## Sarkosyl-insoluble Tau filament fraction from human Alzheimer disease frontal cortex [1-357 of 715]

Grey matter from fresh-frozen frontal cortex of a person with Alzheimer disease was homogenized in high-salt buffer. Aggregated Tau was enriched as the sarkosyl-insoluble material collected by repeated high-speed centrifugation. In Alzheimer disease, Tau forms paired helical and straight filaments that make up neurofibrillary tangles. Here this fraction serves as the reference for Tau filaments from two inherited prion protein amyloidoses, Gerstmann–Sträussler–Scheinker disease and prion protein cerebral amyloid angiopathy.

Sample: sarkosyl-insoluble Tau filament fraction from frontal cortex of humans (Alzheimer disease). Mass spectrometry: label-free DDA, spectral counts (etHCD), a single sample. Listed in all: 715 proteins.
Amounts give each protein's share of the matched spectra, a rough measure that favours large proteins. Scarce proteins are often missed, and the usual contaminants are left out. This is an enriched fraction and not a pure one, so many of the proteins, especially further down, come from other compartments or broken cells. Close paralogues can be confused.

{"rank": 1, "symbol": "SPTAN1", "share (%)": 2.2}
{"rank": 2, "symbol": "PLEC", "share (%)": 2.1}
{"rank": 3, "symbol": "ENO1", "share (%)": 2}
{"rank": 4, "symbol": "MAP2", "share (%)": 1.5}
{"rank": 5, "symbol": "GFAP", "share (%)": 1.3}
{"rank": 6, "symbol": "SPTBN1", "share (%)": 1.3}
{"rank": 7, "symbol": "FTH1", "share (%)": 1.2}
{"rank": 8, "symbol": "ENO2", "share (%)": 1.2}
{"rank": 9, "symbol": "GAPDH", "share (%)": 1.1}
{"rank": 10, "symbol": "MBP", "share (%)": 1.1}
{"rank": 11, "symbol": "ALB", "share (%)": 1}
{"rank": 12, "symbol": "VIM", "share (%)": 0.98}
{"rank": 13, "symbol": "TUBB4A", "share (%)": 0.93}
{"rank": 14, "symbol": "MAPT", "share (%)": 0.9}
{"rank": 15, "symbol": "ACTB", "share (%)": 0.85}
{"rank": 16, "symbol": "MAP1A", "share (%)": 0.77}
{"rank": 17, "symbol": "AHNAK", "share (%)": 0.77}
{"rank": 18, "symbol": "MAP1B", "share (%)": 0.75}
{"rank": 19, "symbol": "HBA1", "share (%)": 0.72}
{"rank": 20, "symbol": "FTL", "share (%)": 0.66}
{"rank": 21, "symbol": "BASP1", "share (%)": 0.62}
{"rank": 22, "symbol": "TUBA1B", "share (%)": 0.61}
{"rank": 23, "symbol": "CKB", "share (%)": 0.55}
{"rank": 24, "symbol": "CNDP2", "share (%)": 0.54}
{"rank": 25, "symbol": "TKT", "share (%)": 0.54}
{"rank": 26, "symbol": "DPYSL2", "share (%)": 0.54}
{"rank": 27, "symbol": "TPI1", "share (%)": 0.51}
{"rank": 28, "symbol": "STIP1", "share (%)": 0.5}
{"rank": 29, "symbol": "NEFM", "share (%)": 0.48}
{"rank": 30, "symbol": "MDH2", "share (%)": 0.48}
{"rank": 31, "symbol": "PKM", "share (%)": 0.47}
{"rank": 32, "symbol": "ANK2", "share (%)": 0.47}
{"rank": 33, "symbol": "HP", "share (%)": 0.45}
{"rank": 34, "symbol": "BIN1", "share (%)": 0.45}
{"rank": 35, "symbol": "AKAP12", "share (%)": 0.45}
{"rank": 36, "symbol": "CLTC", "share (%)": 0.45}
{"rank": 37, "symbol": "DYNC1H1", "share (%)": 0.43}
{"rank": 38, "symbol": "GAP43", "share (%)": 0.42}
{"rank": 39, "symbol": "HSPA8", "share (%)": 0.42}
{"rank": 40, "symbol": "TLN1", "share (%)": 0.42}
{"rank": 41, "symbol": "SH3GL2", "share (%)": 0.41}
{"rank": 42, "symbol": "SYN1", "share (%)": 0.4}
{"rank": 43, "symbol": "HBB", "share (%)": 0.4}
{"rank": 44, "symbol": "HSP90AA1", "share (%)": 0.4}
{"rank": 45, "symbol": "CALM1", "share (%)": 0.39}
{"rank": 46, "symbol": "UCHL1", "share (%)": 0.38}
{"rank": 47, "symbol": "CNP", "share (%)": 0.37}
{"rank": 48, "symbol": "RTN4", "share (%)": 0.37}
{"rank": 49, "symbol": "PEBP1", "share (%)": 0.36}
{"rank": 50, "symbol": "STMN1", "share (%)": 0.35}
{"rank": 51, "symbol": "PALM", "share (%)": 0.34}
{"rank": 52, "symbol": "MAP4", "share (%)": 0.34}
{"rank": 53, "symbol": "PACSIN1", "share (%)": 0.34}
{"rank": 54, "symbol": "DNM1", "share (%)": 0.34}
{"rank": 55, "symbol": "MAP6", "share (%)": 0.34}
{"rank": 56, "symbol": "VCAN", "share (%)": 0.33}
{"rank": 57, "symbol": "HSPD1", "share (%)": 0.31}
{"rank": 58, "symbol": "BSN", "share (%)": 0.31}
{"rank": 59, "symbol": "NES", "share (%)": 0.31}
{"rank": 60, "symbol": "PLIN3", "share (%)": 0.31}
{"rank": 61, "symbol": "PCMT1", "share (%)": 0.3}
{"rank": 62, "symbol": "TPPP", "share (%)": 0.3}
{"rank": 63, "symbol": "TPM4", "share (%)": 0.3}
{"rank": 64, "symbol": "STXBP1", "share (%)": 0.3}
{"rank": 65, "symbol": "EEF1A1", "share (%)": 0.3}
{"rank": 66, "symbol": "EEF2", "share (%)": 0.3}
{"rank": 67, "symbol": "CAMK2B", "share (%)": 0.3}
{"rank": 68, "symbol": "GSN", "share (%)": 0.29}
{"rank": 69, "symbol": "TNC", "share (%)": 0.29}
{"rank": 70, "symbol": "PGAM1", "share (%)": 0.29}
{"rank": 71, "symbol": "PRDX1", "share (%)": 0.28}
{"rank": 72, "symbol": "HNRNPK", "share (%)": 0.28}
{"rank": 73, "symbol": "FASN", "share (%)": 0.28}
{"rank": 74, "symbol": "VCP", "share (%)": 0.28}
{"rank": 75, "symbol": "YWHAG", "share (%)": 0.27}
{"rank": 76, "symbol": "BCAS1", "share (%)": 0.27}
{"rank": 77, "symbol": "HNRNPA2B1", "share (%)": 0.27}
{"rank": 78, "symbol": "TUBB2A", "share (%)": 0.26}
{"rank": 79, "symbol": "ACTN4", "share (%)": 0.26}
{"rank": 80, "symbol": "HSPA5", "share (%)": 0.26}
{"rank": 81, "symbol": "PPIA", "share (%)": 0.25}
{"rank": 82, "symbol": "ATP5F1B", "share (%)": 0.25}
{"rank": 83, "symbol": "YWHAZ", "share (%)": 0.25}
{"rank": 84, "symbol": "DBI", "share (%)": 0.25}
{"rank": 85, "symbol": "LAP3", "share (%)": 0.25}
{"rank": 86, "symbol": "MYH9", "share (%)": 0.25}
{"rank": 87, "symbol": "EPB41L3", "share (%)": 0.25}
{"rank": 88, "symbol": "UBA1", "share (%)": 0.25}
{"rank": 89, "symbol": "SNCG", "share (%)": 0.24}
{"rank": 90, "symbol": "HSP90B1", "share (%)": 0.24}
{"rank": 91, "symbol": "ANXA1", "share (%)": 0.24}
{"rank": 92, "symbol": "SOD1", "share (%)": 0.24}
{"rank": 93, "symbol": "TMSB4X", "share (%)": 0.24}
{"rank": 94, "symbol": "CFL1", "share (%)": 0.23}
{"rank": 95, "symbol": "DDAH1", "share (%)": 0.23}
{"rank": 96, "symbol": "ATP5F1A", "share (%)": 0.23}
{"rank": 97, "symbol": "LMNA", "share (%)": 0.23}
{"rank": 98, "symbol": "PDIA3", "share (%)": 0.22}
{"rank": 99, "symbol": "LDHB", "share (%)": 0.22}
{"rank": 100, "symbol": "PPP2R1A", "share (%)": 0.22}
{"rank": 101, "symbol": "CRMP1", "share (%)": 0.22}
{"rank": 102, "symbol": "HSP90AB1", "share (%)": 0.22}
{"rank": 103, "symbol": "COL12A1", "share (%)": 0.22}
{"rank": 104, "symbol": "GPI", "share (%)": 0.21}
{"rank": 105, "symbol": "BCAN", "share (%)": 0.21}
{"rank": 106, "symbol": "MYH4", "share (%)": 0.21}
{"rank": 107, "symbol": "NEFH", "share (%)": 0.21}
{"rank": 108, "symbol": "UBA52", "share (%)": 0.2}
{"rank": 109, "symbol": "ANXA5", "share (%)": 0.2}
{"rank": 110, "symbol": "TPM3", "share (%)": 0.2}
{"rank": 111, "symbol": "PEA15", "share (%)": 0.2}
{"rank": 112, "symbol": "KTN1", "share (%)": 0.2}
{"rank": 113, "symbol": "NUMA1", "share (%)": 0.2}
{"rank": 114, "symbol": "NSF", "share (%)": 0.2}
{"rank": 115, "symbol": "POSTN", "share (%)": 0.2}
{"rank": 116, "symbol": "TUBB4B", "share (%)": 0.18}
{"rank": 117, "symbol": "TPPP3", "share (%)": 0.18}
{"rank": 118, "symbol": "ALDOA", "share (%)": 0.18}
{"rank": 119, "symbol": "P4HB", "share (%)": 0.18}
{"rank": 120, "symbol": "FLNA", "share (%)": 0.18}
{"rank": 121, "symbol": "NCL", "share (%)": 0.18}
{"rank": 122, "symbol": "XRCC6", "share (%)": 0.18}
{"rank": 123, "symbol": "RTN1", "share (%)": 0.18}
{"rank": 124, "symbol": "MARCKS", "share (%)": 0.18}
{"rank": 125, "symbol": "ANXA2", "share (%)": 0.18}
{"rank": 126, "symbol": "YWHAE", "share (%)": 0.18}
{"rank": 127, "symbol": "AMPH", "share (%)": 0.18}
{"rank": 128, "symbol": "S100B", "share (%)": 0.17}
{"rank": 129, "symbol": "SERPINH1", "share (%)": 0.17}
{"rank": 130, "symbol": "TUBB3", "share (%)": 0.17}
{"rank": 131, "symbol": "KPNB1", "share (%)": 0.17}
{"rank": 132, "symbol": "XRCC5", "share (%)": 0.17}
{"rank": 133, "symbol": "DCTN2", "share (%)": 0.17}
{"rank": 134, "symbol": "ACAT2", "share (%)": 0.17}
{"rank": 135, "symbol": "PYGB", "share (%)": 0.17}
{"rank": 136, "symbol": "CBR1", "share (%)": 0.17}
{"rank": 137, "symbol": "HSPE1", "share (%)": 0.16}
{"rank": 138, "symbol": "PSAT1", "share (%)": 0.16}
{"rank": 139, "symbol": "PHGDH", "share (%)": 0.16}
{"rank": 140, "symbol": "CYCS", "share (%)": 0.16}
{"rank": 141, "symbol": "NEFL", "share (%)": 0.16}
{"rank": 142, "symbol": "PGK1", "share (%)": 0.16}
{"rank": 143, "symbol": "HPRT1", "share (%)": 0.16}
{"rank": 144, "symbol": "NPM1", "share (%)": 0.15}
{"rank": 145, "symbol": "MX1", "share (%)": 0.15}
{"rank": 146, "symbol": "HNRNPU", "share (%)": 0.15}
{"rank": 147, "symbol": "ERMN", "share (%)": 0.15}
{"rank": 148, "symbol": "NHERF1", "share (%)": 0.15}
{"rank": 149, "symbol": "GOT2", "share (%)": 0.15}
{"rank": 150, "symbol": "SNAP91", "share (%)": 0.15}
{"rank": 151, "symbol": "CCT2", "share (%)": 0.14}
{"rank": 152, "symbol": "GPRIN1", "share (%)": 0.14}
{"rank": 153, "symbol": "SEPTIN2", "share (%)": 0.14}
{"rank": 154, "symbol": "CAT", "share (%)": 0.14}
{"rank": 155, "symbol": "S100A1", "share (%)": 0.14}
{"rank": 156, "symbol": "HNRNPM", "share (%)": 0.14}
{"rank": 157, "symbol": "ILF3", "share (%)": 0.14}
{"rank": 158, "symbol": "KHSRP", "share (%)": 0.14}
{"rank": 159, "symbol": "PSMA7", "share (%)": 0.14}
{"rank": 160, "symbol": "CSRP1", "share (%)": 0.14}
{"rank": 161, "symbol": "PRDX6", "share (%)": 0.14}
{"rank": 162, "symbol": "SCRN1", "share (%)": 0.14}
{"rank": 163, "symbol": "NSFL1C", "share (%)": 0.14}
{"rank": 164, "symbol": "GLO1", "share (%)": 0.13}
{"rank": 165, "symbol": "PDIA6", "share (%)": 0.13}
{"rank": 166, "symbol": "HYOU1", "share (%)": 0.13}
{"rank": 167, "symbol": "AAK1", "share (%)": 0.13}
{"rank": 168, "symbol": "CHMP4B", "share (%)": 0.13}
{"rank": 169, "symbol": "MYL6", "share (%)": 0.13}
{"rank": 170, "symbol": "SNCB", "share (%)": 0.13}
{"rank": 171, "symbol": "INA", "share (%)": 0.13}
{"rank": 172, "symbol": "SEPTIN11", "share (%)": 0.13}
{"rank": 173, "symbol": "SNAP25", "share (%)": 0.13}
{"rank": 174, "symbol": "MSN", "share (%)": 0.13}
{"rank": 175, "symbol": "HINT1", "share (%)": 0.13}
{"rank": 176, "symbol": "H2BC5", "share (%)": 0.13}
{"rank": 177, "symbol": "EIF5A", "share (%)": 0.13}
{"rank": 178, "symbol": "HNRNPC", "share (%)": 0.13}
{"rank": 179, "symbol": "LASP1", "share (%)": 0.13}
{"rank": 180, "symbol": "PGRMC1", "share (%)": 0.13}
{"rank": 181, "symbol": "GNAO1", "share (%)": 0.13}
{"rank": 182, "symbol": "LMNB1", "share (%)": 0.13}
{"rank": 183, "symbol": "CAST", "share (%)": 0.13}
{"rank": 184, "symbol": "ADD2", "share (%)": 0.13}
{"rank": 185, "symbol": "DDX39B", "share (%)": 0.13}
{"rank": 186, "symbol": "GOT1", "share (%)": 0.13}
{"rank": 187, "symbol": "PSMA2", "share (%)": 0.12}
{"rank": 188, "symbol": "HNRNPA1", "share (%)": 0.12}
{"rank": 189, "symbol": "HNRNPR", "share (%)": 0.12}
{"rank": 190, "symbol": "PARK7", "share (%)": 0.12}
{"rank": 191, "symbol": "GDI1", "share (%)": 0.12}
{"rank": 192, "symbol": "RAP1B", "share (%)": 0.12}
{"rank": 193, "symbol": "VSNL1", "share (%)": 0.12}
{"rank": 194, "symbol": "TBCA", "share (%)": 0.12}
{"rank": 195, "symbol": "AK1", "share (%)": 0.12}
{"rank": 196, "symbol": "PABPC1", "share (%)": 0.12}
{"rank": 197, "symbol": "EIF4B", "share (%)": 0.12}
{"rank": 198, "symbol": "H4C1", "share (%)": 0.12}
{"rank": 199, "symbol": "ADIRF", "share (%)": 0.12}
{"rank": 200, "symbol": "YWHAQ", "share (%)": 0.12}
{"rank": 201, "symbol": "TRIM28", "share (%)": 0.12}
{"rank": 202, "symbol": "MATR3", "share (%)": 0.12}
{"rank": 203, "symbol": "PSMA6", "share (%)": 0.12}
{"rank": 204, "symbol": "TUFM", "share (%)": 0.12}
{"rank": 205, "symbol": "PRDX5", "share (%)": 0.12}
{"rank": 206, "symbol": "MYL12A", "share (%)": 0.12}
{"rank": 207, "symbol": "TPM1", "share (%)": 0.12}
{"rank": 208, "symbol": "HSPA9", "share (%)": 0.12}
{"rank": 209, "symbol": "LGALS1", "share (%)": 0.12}
{"rank": 210, "symbol": "NUCKS1", "share (%)": 0.12}
{"rank": 211, "symbol": "NEDD8", "share (%)": 0.11}
{"rank": 212, "symbol": "GSTP1", "share (%)": 0.11}
{"rank": 213, "symbol": "HSPB1", "share (%)": 0.11}
{"rank": 214, "symbol": "ACTA1", "share (%)": 0.11}
{"rank": 215, "symbol": "YWHAB", "share (%)": 0.11}
{"rank": 216, "symbol": "EZR", "share (%)": 0.11}
{"rank": 217, "symbol": "CAP1", "share (%)": 0.11}
{"rank": 218, "symbol": "HADHA", "share (%)": 0.11}
{"rank": 219, "symbol": "PGD", "share (%)": 0.11}
{"rank": 220, "symbol": "PTBP1", "share (%)": 0.11}
{"rank": 221, "symbol": "RPN1", "share (%)": 0.11}
{"rank": 222, "symbol": "YWHAH", "share (%)": 0.11}
{"rank": 223, "symbol": "CAMK2A", "share (%)": 0.11}
{"rank": 224, "symbol": "PPIB", "share (%)": 0.11}
{"rank": 225, "symbol": "PSMA1", "share (%)": 0.11}
{"rank": 226, "symbol": "EIF4A1", "share (%)": 0.11}
{"rank": 227, "symbol": "TAGLN3", "share (%)": 0.11}
{"rank": 228, "symbol": "AQP4", "share (%)": 0.11}
{"rank": 229, "symbol": "CANX", "share (%)": 0.098}
{"rank": 230, "symbol": "ALDOC", "share (%)": 0.098}
{"rank": 231, "symbol": "SFPQ", "share (%)": 0.098}
{"rank": 232, "symbol": "HSPH1", "share (%)": 0.098}
{"rank": 233, "symbol": "TXN", "share (%)": 0.098}
{"rank": 234, "symbol": "DDX5", "share (%)": 0.098}
{"rank": 235, "symbol": "MAG", "share (%)": 0.098}
{"rank": 236, "symbol": "PTPRZ1", "share (%)": 0.098}
{"rank": 237, "symbol": "PSMA3", "share (%)": 0.098}
{"rank": 238, "symbol": "GANAB", "share (%)": 0.098}
{"rank": 239, "symbol": "LDHA", "share (%)": 0.098}
{"rank": 240, "symbol": "RALA", "share (%)": 0.098}
{"rank": 241, "symbol": "FKBP1A", "share (%)": 0.098}
{"rank": 242, "symbol": "DMTN", "share (%)": 0.098}
{"rank": 243, "symbol": "CPLX2", "share (%)": 0.098}
{"rank": 244, "symbol": "EPN1", "share (%)": 0.098}
{"rank": 245, "symbol": "NONO", "share (%)": 0.098}
{"rank": 246, "symbol": "RCN2", "share (%)": 0.098}
{"rank": 247, "symbol": "CAMK2D", "share (%)": 0.098}
{"rank": 248, "symbol": "DNM1L", "share (%)": 0.098}
{"rank": 249, "symbol": "UBQLN2", "share (%)": 0.098}
{"rank": 250, "symbol": "MVP", "share (%)": 0.098}
{"rank": 251, "symbol": "DHX9", "share (%)": 0.098}
{"rank": 252, "symbol": "EEF1G", "share (%)": 0.098}
{"rank": 253, "symbol": "CAND1", "share (%)": 0.098}
{"rank": 254, "symbol": "STX1B", "share (%)": 0.098}
{"rank": 255, "symbol": "NCAN", "share (%)": 0.098}
{"rank": 256, "symbol": "CORO1A", "share (%)": 0.098}
{"rank": 257, "symbol": "HNRNPA3", "share (%)": 0.098}
{"rank": 258, "symbol": "HSPA1A", "share (%)": 0.098}
{"rank": 259, "symbol": "NAXD", "share (%)": 0.087}
{"rank": 260, "symbol": "CLTB", "share (%)": 0.087}
{"rank": 261, "symbol": "SKP1", "share (%)": 0.087}
{"rank": 262, "symbol": "VAMP2", "share (%)": 0.087}
{"rank": 263, "symbol": "PSMB1", "share (%)": 0.087}
{"rank": 264, "symbol": "ATP2A2", "share (%)": 0.087}
{"rank": 265, "symbol": "PSMA5", "share (%)": 0.087}
{"rank": 266, "symbol": "TMOD2", "share (%)": 0.087}
{"rank": 267, "symbol": "TPD52", "share (%)": 0.087}
{"rank": 268, "symbol": "ILF2", "share (%)": 0.087}
{"rank": 269, "symbol": "TUBB", "share (%)": 0.087}
{"rank": 270, "symbol": "NAP1L4", "share (%)": 0.087}
{"rank": 271, "symbol": "CA1", "share (%)": 0.087}
{"rank": 272, "symbol": "OXR1", "share (%)": 0.087}
{"rank": 273, "symbol": "SEPTIN7", "share (%)": 0.087}
{"rank": 274, "symbol": "AHNAK2", "share (%)": 0.087}
{"rank": 275, "symbol": "PCBP1", "share (%)": 0.087}
{"rank": 276, "symbol": "SELENBP1", "share (%)": 0.087}
{"rank": 277, "symbol": "USP5", "share (%)": 0.087}
{"rank": 278, "symbol": "ADD1", "share (%)": 0.087}
{"rank": 279, "symbol": "IMPA1", "share (%)": 0.087}
{"rank": 280, "symbol": "SLC25A6", "share (%)": 0.087}
{"rank": 281, "symbol": "EPB41L2", "share (%)": 0.087}
{"rank": 282, "symbol": "DECR1", "share (%)": 0.087}
{"rank": 283, "symbol": "PDCD5", "share (%)": 0.087}
{"rank": 284, "symbol": "ATP6V1G2", "share (%)": 0.087}
{"rank": 285, "symbol": "PFN1", "share (%)": 0.087}
{"rank": 286, "symbol": "RPSA", "share (%)": 0.087}
{"rank": 287, "symbol": "MAPK1", "share (%)": 0.087}
{"rank": 288, "symbol": "ATP6V1E1", "share (%)": 0.087}
{"rank": 289, "symbol": "IDH2", "share (%)": 0.087}
{"rank": 290, "symbol": "AARS1", "share (%)": 0.087}
{"rank": 291, "symbol": "RAD23B", "share (%)": 0.087}
{"rank": 292, "symbol": "DCTN1", "share (%)": 0.087}
{"rank": 293, "symbol": "FSCN1", "share (%)": 0.087}
{"rank": 294, "symbol": "ASRGL1", "share (%)": 0.087}
{"rank": 295, "symbol": "TUBA4A", "share (%)": 0.076}
{"rank": 296, "symbol": "TMSB10", "share (%)": 0.076}
{"rank": 297, "symbol": "TUBA1A", "share (%)": 0.076}
{"rank": 298, "symbol": "MYH10", "share (%)": 0.076}
{"rank": 299, "symbol": "NRGN", "share (%)": 0.076}
{"rank": 300, "symbol": "HNRNPDL", "share (%)": 0.076}
{"rank": 301, "symbol": "ISG15", "share (%)": 0.076}
{"rank": 302, "symbol": "NCAM1", "share (%)": 0.076}
{"rank": 303, "symbol": "GPM6A", "share (%)": 0.076}
{"rank": 304, "symbol": "UBE2N", "share (%)": 0.076}
{"rank": 305, "symbol": "PDAP1", "share (%)": 0.076}
{"rank": 306, "symbol": "PRRT2", "share (%)": 0.076}
{"rank": 307, "symbol": "PTGDS", "share (%)": 0.076}
{"rank": 308, "symbol": "THY1", "share (%)": 0.076}
{"rank": 309, "symbol": "TCEAL3", "share (%)": 0.076}
{"rank": 310, "symbol": "PITHD1", "share (%)": 0.076}
{"rank": 311, "symbol": "SERBP1", "share (%)": 0.076}
{"rank": 312, "symbol": "DDX1", "share (%)": 0.076}
{"rank": 313, "symbol": "TMPO", "share (%)": 0.076}
{"rank": 314, "symbol": "EEF1B2", "share (%)": 0.076}
{"rank": 315, "symbol": "NME1", "share (%)": 0.076}
{"rank": 316, "symbol": "RNH1", "share (%)": 0.076}
{"rank": 317, "symbol": "ENSA", "share (%)": 0.076}
{"rank": 318, "symbol": "CLIC1", "share (%)": 0.076}
{"rank": 319, "symbol": "EPB41L1", "share (%)": 0.076}
{"rank": 320, "symbol": "QKI", "share (%)": 0.076}
{"rank": 321, "symbol": "ST13P5", "share (%)": 0.076}
{"rank": 322, "symbol": "SYNPO", "share (%)": 0.076}
{"rank": 323, "symbol": "PSME1", "share (%)": 0.076}
{"rank": 324, "symbol": "MTPN", "share (%)": 0.076}
{"rank": 325, "symbol": "STAT1", "share (%)": 0.076}
{"rank": 326, "symbol": "RPS3", "share (%)": 0.076}
{"rank": 327, "symbol": "ANXA6", "share (%)": 0.076}
{"rank": 328, "symbol": "ATP1A1", "share (%)": 0.076}
{"rank": 329, "symbol": "HNRNPH1", "share (%)": 0.076}
{"rank": 330, "symbol": "VAPB", "share (%)": 0.076}
{"rank": 331, "symbol": "COPB1", "share (%)": 0.076}
{"rank": 332, "symbol": "SET", "share (%)": 0.076}
{"rank": 333, "symbol": "MAP2K1", "share (%)": 0.076}
{"rank": 334, "symbol": "ACTR3", "share (%)": 0.076}
{"rank": 335, "symbol": "H2AC1", "share (%)": 0.065}
{"rank": 336, "symbol": "ARF1", "share (%)": 0.065}
{"rank": 337, "symbol": "C1QBP", "share (%)": 0.065}
{"rank": 338, "symbol": "PSMD2", "share (%)": 0.065}
{"rank": 339, "symbol": "CADM4", "share (%)": 0.065}
{"rank": 340, "symbol": "PSMB7", "share (%)": 0.065}
{"rank": 341, "symbol": "BCLAF1", "share (%)": 0.065}
{"rank": 342, "symbol": "NDRG2", "share (%)": 0.065}
{"rank": 343, "symbol": "COPG1", "share (%)": 0.065}
{"rank": 344, "symbol": "HAGH", "share (%)": 0.065}
{"rank": 345, "symbol": "RPLP2", "share (%)": 0.065}
{"rank": 346, "symbol": "RTRAF", "share (%)": 0.065}
{"rank": 347, "symbol": "SYN2", "share (%)": 0.065}
{"rank": 348, "symbol": "FLOT1", "share (%)": 0.065}
{"rank": 349, "symbol": "COX5B", "share (%)": 0.065}
{"rank": 350, "symbol": "RCN1", "share (%)": 0.065}
{"rank": 351, "symbol": "KHDRBS1", "share (%)": 0.065}
{"rank": 352, "symbol": "ITIH3", "share (%)": 0.065}
{"rank": 353, "symbol": "RAN", "share (%)": 0.065}
{"rank": 354, "symbol": "CCT6A", "share (%)": 0.065}
{"rank": 355, "symbol": "RPL12", "share (%)": 0.065}
{"rank": 356, "symbol": "RPS12", "share (%)": 0.065}
{"rank": 357, "symbol": "MIF", "share (%)": 0.065}

Values are each protein's percentage of all assigned spectra, not absolute amounts. Tau (MAPT) is detected, but it ranks below spectrins, plectin, enolases, MAP2 and GFAP. This means the preparation is an enrichment that still carries many cytoskeletal, glycolytic, astrocytic and myelin proteins (MBP, CNP) from the surrounding tissue. Hemoglobin chains, albumin and haptoglobin come from blood in the tissue, and the prominent ferritin chains are common in insoluble fractions from aged or diseased brain.